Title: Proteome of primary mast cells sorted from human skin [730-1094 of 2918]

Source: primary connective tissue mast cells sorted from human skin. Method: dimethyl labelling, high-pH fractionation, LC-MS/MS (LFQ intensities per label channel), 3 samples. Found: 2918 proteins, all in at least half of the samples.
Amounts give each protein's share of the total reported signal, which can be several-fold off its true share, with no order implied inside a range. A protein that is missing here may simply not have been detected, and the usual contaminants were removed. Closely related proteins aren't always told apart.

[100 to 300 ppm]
ACADM, Medium-chain specific acyl-CoA dehydrogenase, mitochondrial
ACTR1A, Alpha-centractin
AGA, N(4)-(beta-N-acetylglucosaminyl)-L-asparaginase
AGPS, Alkyldihydroxyacetonephosphate synthase, peroxisomal
ALDH2, Aldehyde dehydrogenase, mitochondrial
ALDH3B1, Aldehyde dehydrogenase family 3 member B1
ANKRD44, Serine/threonine-protein phosphatase 6 regulatory ankyrin repeat subunit B
AP2B1, AP-2 complex subunit beta
AP3B1, AP-3 complex subunit beta-1
ATP5MK, ATP synthase F(0) complex subunit k, mitochondrial
BLVRB, Flavin reductase (NADPH)
CAST, Calpastatin
CAVIN1, Caveolae-associated protein 1
CBX3, Chromobox protein homolog 3
CD55, Complement decay-accelerating factor
CDS2, Phosphatidate cytidylyltransferase 2
CMAS, N-acylneuraminate cytidylyltransferase
CMPK1, UMP-CMP kinase
COPS4, COP9 signalosome complex subunit 4
COX7A2, Cytochrome c oxidase subunit 7A2, mitochondrial
CPNE1, Copine-1
CPT1A, Carnitine O-palmitoyltransferase 1, liver isoform
CSK, Tyrosine-protein kinase CSK
CTBS, Di-N-acetylchitobiase
DDX1, ATP-dependent RNA helicase DDX1
DEK, Protein DEK
DGKA, Diacylglycerol kinase alpha
DIABLO, Diablo IAP-binding mitochondrial protein
DIAPH1, Protein diaphanous homolog 1
DKC1, H/ACA ribonucleoprotein complex subunit DKC1
DNASE2, Deoxyribonuclease-2-alpha
DNPEP, Aspartyl aminopeptidase
DYNLL2, Dynein light chain 2, cytoplasmic
EIF2S1, Eukaryotic translation initiation factor 2 subunit 1
EIF2S3/EIF2S3B, Eukaryotic translation initiation factor 2 subunit 3
EIF3A, Eukaryotic translation initiation factor 3 subunit A
EIF3B, Eukaryotic translation initiation factor 3 subunit B
EIF3C/EIF3CL, Eukaryotic translation initiation factor 3 subunit C
EIF3D, Eukaryotic translation initiation factor 3 subunit D
EIF3E, Eukaryotic translation initiation factor 3 subunit E
EIF3L, Eukaryotic translation initiation factor 3 subunit L
EIF4A1, Eukaryotic initiation factor 4A-I
ELAVL1, ELAV-like protein 1
ENPP3, Ectonucleotide pyrophosphatase/phosphodiesterase family member 3
EPHX1, Epoxide hydrolase 1
EXOC8, Exocyst complex component 8
FBP1, Fructose-1,6-bisphosphatase 1
FUCA1, Tissue alpha-L-fucosidase
FUS, RNA-binding protein FUS
GNA13, Guanine nucleotide-binding protein subunit alpha-13
GNAQ, Guanine nucleotide-binding protein G(q) subunit alpha
GORASP2, Golgi reassembly-stacking protein 2
GPD1L, Glycerol-3-phosphate dehydrogenase 1-like protein
GPD2, Glycerol-3-phosphate dehydrogenase, mitochondrial
GRAP2, GRB2-related adapter protein 2
GSTK1, Glutathione S-transferase kappa 1
HCFC1, Host cell factor 1
HDHD3, Haloacid dehalogenase-like hydrolase domain-containing protein 3
HNRNPAB, Heterogeneous nuclear ribonucleoprotein A/B
HNRNPDL, Heterogeneous nuclear ribonucleoprotein D-like
HNRNPUL1, Heterogeneous nuclear ribonucleoprotein U-like protein 1
IST1, IST1 homolog
ITGA3, Integrin alpha-3
ITPR1, Inositol 1,4,5-trisphosphate-gated calcium channel ITPR1
KARS1, Lysine--tRNA ligase
KHSRP, Far upstream element-binding protein 2
LIMS1, LIM and senescent cell antigen-like-containing domain protein 1
LSS, Lanosterol synthase
LUC7L2/FMC1, Putative RNA-binding protein Luc7-like 2
MAGOHB, Protein mago nashi homolog 2
MAN2B2, Epididymis-specific alpha-mannosidase
MAP4, Microtubule-associated protein 4
MECP2, Methyl-CpG-binding protein 2
MYADM, Myeloid-associated differentiation marker
NAP1L1, Nucleosome assembly protein 1-like 1
NAPA, Alpha-soluble NSF attachment protein
NAPRT, Nicotinate phosphoribosyltransferase
NARS1, Asparagine--tRNA ligase, cytoplasmic
NDUFA4, Cytochrome c oxidase subunit NDUFA4
NIPSNAP2, Protein NipSnap homolog 2
NME3, Nucleoside diphosphate kinase 3
NPEPPS, Puromycin-sensitive aminopeptidase
NUCB1, Nucleobindin-1
NUCB2, Nucleobindin-2
OSBP, Oxysterol-binding protein 1
OSBPL8, Oxysterol-binding protein-related protein 8
P2RX1, P2X purinoceptor 1
P2RX4, P2X purinoceptor 4
PADI2, Protein-arginine deiminase type-2
PARVB, Beta-parvin
PC, Pyruvate carboxylase, mitochondrial
PDCD4, Programmed cell death protein 4
PFKP, ATP-dependent 6-phosphofructokinase, platelet type
PIP4K2A, Phosphatidylinositol 5-phosphate 4-kinase type-2 alpha
PITPNB, Phosphatidylinositol transfer protein beta isoform
PPM1H, Protein phosphatase 1H
PPP1CA, Serine/threonine-protein phosphatase PP1-alpha catalytic subunit
PRKCA, Protein kinase C alpha type
PSMB2, Proteasome subunit beta type-2
PSMB6, Proteasome subunit beta type-6
PSMD1, 26S proteasome non-ATPase regulatory subunit 1
PSMD11, 26S proteasome non-ATPase regulatory subunit 11
PSMD3, 26S proteasome non-ATPase regulatory subunit 3
RAB21, Ras-related protein Rab-21
RAB35, Ras-related protein Rab-35
RAB3D, Ras-related protein Rab-3D
RBBP7, Histone-binding protein RBBP7
RPL14, Large ribosomal subunit protein eL14
RPL18A, Large ribosomal subunit protein eL20
RPL23A, Large ribosomal subunit protein uL23
RPL27, Large ribosomal subunit protein eL27
RPL32, Large ribosomal subunit protein eL32
RPS14, Small ribosomal subunit protein uS11
RPS15A, Small ribosomal subunit protein uS8
RPS17, Small ribosomal subunit protein eS17
RPS19, Small ribosomal subunit protein eS19
RPS23, Small ribosomal subunit protein uS12
RPS6, Small ribosomal subunit protein eS6
RTN1, Reticulon-1
RTN3, Reticulon-3
SAE1, SUMO-activating enzyme subunit 1
SEC13, Protein SEC13 homolog
SEC24C, Protein transport protein Sec24C
SF3A1, Splicing factor 3A subunit 1
SF3B2, Splicing factor 3B subunit 2
SH3KBP1, SH3 domain-containing kinase-binding protein 1
SLC18A2, Synaptic vesicular amine transporter
SLC25A6, ADP/ATP translocase 3
SLFN5, Schlafen family member 5
SNRNP70, U1 small nuclear ribonucleoprotein 70 kDa
SNRPD1, Small nuclear ribonucleoprotein Sm D1
SNRPD3, Small nuclear ribonucleoprotein Sm D3
SNX5, Sorting nexin-5
SQOR, Sulfide:quinone oxidoreductase, mitochondrial
SRSF6, Serine/arginine-rich splicing factor 6
SSBP1, Single-stranded DNA-binding protein, mitochondrial
STIM1, Stromal interaction molecule 1
SYPL1, Synaptophysin-like protein 1
TBCA, Tubulin-specific chaperone A
TBXAS1, Thromboxane-A synthase
TOR1AIP1, Torsin-1A-interacting protein 1
TPD52L2, Tumor protein D54
TPP1, Tripeptidyl-peptidase 1
TRPV2, Transient receptor potential cation channel subfamily V member 2
TSNAX, Translin-associated protein X
TWF2, Twinfilin-2
UBE2M, NEDD8-conjugating enzyme Ubc12
UBE2V1, Ubiquitin-conjugating enzyme E2 variant 1
USP7, Ubiquitin carboxyl-terminal hydrolase 7
VASP, Vasodilator-stimulated phosphoprotein

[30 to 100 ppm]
ABCC4, ATP-binding cassette sub-family C member 4
ACBD3, Golgi resident protein GCP60
ACOT1/ACOT2, Acyl-coenzyme A thioesterase 1
ADD3, Gamma-adducin
ADGRE5, Adhesion G protein-coupled receptor E5
AFG3L2, Mitochondrial inner membrane m-AAA protease component AFG3L2
AGO1, Protein argonaute-1
AHCYL1/AHCYL2, S-adenosylhomocysteine hydrolase-like protein 1
AIP, AH receptor-interacting protein
ALAD, Delta-aminolevulinic acid dehydratase
ALDH3A2, Aldehyde dehydrogenase family 3 member A2
ANP32E, Acidic leucine-rich nuclear phosphoprotein 32 family member E
AP1G1, AP-1 complex subunit gamma-1
AP1M1, AP-1 complex subunit mu-1
APPL1, DCC-interacting protein 13-alpha
ARF4, ADP-ribosylation factor 4
ARL8A, ADP-ribosylation factor-like protein 8A
ARRB1, Beta-arrestin-1
ASL, Argininosuccinate lyase
ATP1B3, Sodium/potassium-transporting ATPase subunit beta-3
ATP5MF, ATP synthase F(0) complex subunit f, mitochondrial
ATP6V1C1, V-type proton ATPase subunit C 1
BCAT2, Branched-chain-amino-acid aminotransferase, mitochondrial
BUB3, Mitotic checkpoint protein BUB3
CAPZA1, F-actin-capping protein subunit alpha-1
CBFB, Core-binding factor subunit beta
CCAR2, Cell cycle and apoptosis regulator protein 2
CD151, CD151 antigen
CDC37, Hsp90 co-chaperone Cdc37
CDK5RAP3, CDK5 regulatory subunit-associated protein 3
CHD4, Chromodomain-helicase-DNA-binding protein 4
CHP1, Calcineurin B homologous protein 1
CNP, 2',3'-cyclic-nucleotide 3'-phosphodiesterase
CNPY2, Protein canopy homolog 2
COPS2, COP9 signalosome complex subunit 2
COX6C, Cytochrome c oxidase subunit 6C
CRYL1, Lambda-crystallin homolog
CSNK2A1/CSNK2A3, Casein kinase II subunit alpha
CSRP1, Cysteine and glycine-rich protein 1
CTBP1, C-terminal-binding protein 1
CYB5B, Cytochrome b5 type B
CYC1, Cytochrome c1, heme protein, mitochondrial
CYCS, Cytochrome c
CYRIB, CYFIP-related Rac1 interactor B
DAD1, Dolichyl-diphosphooligosaccharide--protein glycosyltransferase subunit DAD1
DARS1, Aspartate--tRNA ligase, cytoplasmic
DBNL, Drebrin-like protein
DCPS, m7GpppX diphosphatase
DDX5, Probable ATP-dependent RNA helicase DDX5
DDX6, Probable ATP-dependent RNA helicase DDX6
DGLUCY, D-glutamate cyclase, mitochondrial
DHRS1, Dehydrogenase/reductase SDR family member 1
DNAJB11, DnaJ homolog subfamily B member 11
DNAJC13, DnaJ homolog subfamily C member 13
DNAJC8, DnaJ homolog subfamily C member 8
DSTN, Destrin
DYNC1I2, Cytoplasmic dynein 1 intermediate chain 2
EEF1B2, Elongation factor 1-beta
EFHD2, EF-hand domain-containing protein D2
EHD1, EH domain-containing protein 1
EIF1AX/EIF1AY, Eukaryotic translation initiation factor 1A, X-chromosomal
EIF3I, Eukaryotic translation initiation factor 3 subunit I
ELOB, Elongin-B
EPB41L2, Band 4.1-like protein 2
ERP29, Endoplasmic reticulum resident protein 29
ETHE1, Persulfide dioxygenase ETHE1, mitochondrial
EVPL, Envoplakin
FARSB, Phenylalanine--tRNA ligase beta subunit
FBL, rRNA 2'-O-methyltransferase fibrillarin
FDPS, Farnesyl pyrophosphate synthase
FERMT2, Fermitin family homolog 2
FKBP4, Peptidyl-prolyl cis-trans isomerase FKBP4
GAA, Lysosomal alpha-glucosidase
GALK1, Galactokinase
GALNS, N-acetylgalactosamine-6-sulfatase
GCSAML, Germinal center-associated signaling and motility-like protein
GMPR2, GMP reductase 2
GPS1, COP9 signalosome complex subunit 1
GSTM5, Glutathione S-transferase Mu 5
HCLS1, Hematopoietic lineage cell-specific protein
HEBP1, Heme-binding protein 1
HEBP2, Heme-binding protein 2
HGS, Hepatocyte growth factor-regulated tyrosine kinase substrate
HIBCH, 3-hydroxyisobutyryl-CoA hydrolase, mitochondrial
HPCAL1/HPCA, Hippocalcin-like protein 1
HPGDS, Hematopoietic prostaglandin D synthase
HPRT1, Hypoxanthine-guanine phosphoribosyltransferase
HSPH1, Heat shock protein 105 kDa
HUWE1, E3 ubiquitin-protein ligase HUWE1
IARS1, Isoleucine--tRNA ligase, cytoplasmic
IDH3B, Isocitrate dehydrogenase [NAD] subunit beta, mitochondrial
ILK, Scaffold protein ILK
IPO5, Importin-5
KCNAB2, Voltage-gated potassium channel subunit beta-2
L1CAM, Neural cell adhesion molecule L1
LACTB, Serine beta-lactamase-like protein LACTB, mitochondrial
LAMTOR3, Ragulator complex protein LAMTOR3
LANCL1, Glutathione S-transferase LANCL1
LEMD2, LEM domain-containing protein 2
LONP1, Lon protease homolog, mitochondrial
LPCAT3, Lysophospholipid acyltransferase 5
LRRC59, Leucine-rich repeat-containing protein 59
LSM2, U6 snRNA-associated Sm-like protein LSm2
MAP1S, Microtubule-associated protein 1S
MCU, Calcium uniporter protein, mitochondrial
MLEC, Malectin
MOGS, Mannosyl-oligosaccharide glucosidase
MORC2, ATPase MORC2
MYH14, Myosin-14
MYO5A, Unconventional myosin-Va
NADK2, NAD kinase 2, mitochondrial
NIT1, Deaminated glutathione amidase
NOP58, Nucleolar protein 58
NSFL1C, NSFL1 cofactor p47
NUDT21, Cleavage and polyadenylation specificity factor subunit 5
NUP93, Nuclear pore complex protein Nup93
OLA1, Obg-like ATPase 1
OXSR1, Serine/threonine-protein kinase OSR1
PAK2, Serine/threonine-protein kinase PAK 2
PCYT2, Ethanolamine-phosphate cytidylyltransferase
PDS5B, Sister chromatid cohesion protein PDS5 homolog B
PGRMC2, Membrane-associated progesterone receptor component 2
PITPNA, Phosphatidylinositol transfer protein alpha isoform
PLGRKT, Plasminogen receptor (KT)
PPM1A, Protein phosphatase 1A
PPP1R7, Protein phosphatase 1 regulatory subunit 7
PPP1R9B, Neurabin-2
PPP2CB, Serine/threonine-protein phosphatase 2A catalytic subunit beta isoform
PPP2R2A, Serine/threonine-protein phosphatase 2A 55 kDa regulatory subunit B alpha isoform
PRMT1, Protein arginine N-methyltransferase 1
PSMA2, Proteasome subunit alpha type-2
PSMB3, Proteasome subunit beta type-3
PSMB5, Proteasome subunit beta type-5
PSMB7, Proteasome subunit beta type-7
PSMC3, 26S proteasome regulatory subunit 6A
PSMC4, 26S proteasome regulatory subunit 6B
PSMC5, 26S proteasome regulatory subunit 8
PSMC6, 26S proteasome regulatory subunit 10B
PSMD13, 26S proteasome non-ATPase regulatory subunit 13
PSMD5, 26S proteasome non-ATPase regulatory subunit 5
PTPA, Serine/threonine-protein phosphatase 2A activator
PTPN1, Tyrosine-protein phosphatase non-receptor type 1
PUF60, Poly(U)-binding-splicing factor PUF60
PURA, Transcriptional activator protein Pur-alpha
RAB11FIP1, Rab11 family-interacting protein 1
RAB18, Ras-related protein Rab-18
RAB27A, Ras-related protein Rab-27A
RAB29, Ras-related protein Rab-7L1
RAD23A, UV excision repair protein RAD23 homolog A
RAP1A, Ras-related protein Rap-1A
RARS1, Arginine--tRNA ligase, cytoplasmic
RDH11, Retinol dehydrogenase 11
RECQL, ATP-dependent DNA helicase Q1
RO60, RNA-binding protein RO60
RPL15, Large ribosomal subunit protein eL15
RPL17, Large ribosomal subunit protein uL22
RPL34, Large ribosomal subunit protein eL34
RPL35A, Large ribosomal subunit protein eL33
RPL9, Large ribosomal subunit protein uL6
RPS6KA3, Ribosomal protein S6 kinase alpha-3
RPS7, Small ribosomal subunit protein eS7
RRAS, Ras-related protein R-Ras
RSU1, Ras suppressor protein 1
SAMM50, Sorting and assembly machinery component 50 homolog
SART1, U4/U6.U5 tri-snRNP-associated protein 1
SCFD1, Sec1 family domain-containing protein 1
SCRN2, Secernin-2
SEC23A, Protein transport protein Sec23A
SERPINB8, Serpin B8
SHMT2, Serine hydroxymethyltransferase, mitochondrial
SIGLEC6, Sialic acid-binding Ig-like lectin 6
SLC2A3/SLC2A14, Solute carrier family 2, facilitated glucose transporter member 3
SLC2A6, Solute carrier family 2, facilitated glucose transporter member 6
SLC44A1, Choline transporter-like protein 1
SMARCC2, SWI/SNF complex subunit SMARCC2
SNAP23, Synaptosomal-associated protein 23
SPAG9, C-Jun-amino-terminal kinase-interacting protein 4
SQSTM1, Sequestosome-1
SSR1, Translocon-associated protein subunit alpha
SSRP1, FACT complex subunit SSRP1
STAT3, Signal transducer and activator of transcription 3
STAT5B, Signal transducer and activator of transcription 5B
STK24, Serine/threonine-protein kinase 24
STK4, Serine/threonine-protein kinase 4
STRAP, Serine-threonine kinase receptor-associated protein
SUN2, SUN domain-containing protein 2
SUPT16H, FACT complex subunit SPT16
SWAP70, Switch-associated protein 70
SYK, Tyrosine-protein kinase SYK
SYNE3, Nesprin-3
SYTL2, Synaptotagmin-like protein 2
TARS1, Threonine--tRNA ligase 1, cytoplasmic
TECR, Very-long-chain enoyl-CoA reductase
THUMPD1, THUMP domain-containing protein 1
TKFC, Triokinase/FMN cyclase
TMED10, Transmembrane emp24 domain-containing protein 10
TMED5, Transmembrane emp24 domain-containing protein 5
TNPO1, Transportin-1
TNS1, Tensin-1
TOMM70, Mitochondrial import receptor subunit TOM70
TPP2, Tripeptidyl-peptidase 2
TRA2B, Transformer-2 protein homolog beta
TRAF3IP3, TRAF3-interacting JNK-activating modulator
TXNDC5, Thioredoxin domain-containing protein 5
U2AF2, Splicing factor U2AF 65 kDa subunit
UBA6, Ubiquitin-like modifier-activating enzyme 6
UBE2L3/UBE2L5, Ubiquitin-conjugating enzyme E2 L3
UBR4, E3 ubiquitin-protein ligase UBR4
UFL1, E3 UFM1-protein ligase 1
UQCRB, Cytochrome b-c1 complex subunit 7
USP9X, Ubiquitin carboxyl-terminal hydrolase 9X
VARS1, Valine--tRNA ligase
WAS, Actin nucleation-promoting factor WAS
XPO7, Exportin-7
YBX1, Y-box-binding protein 1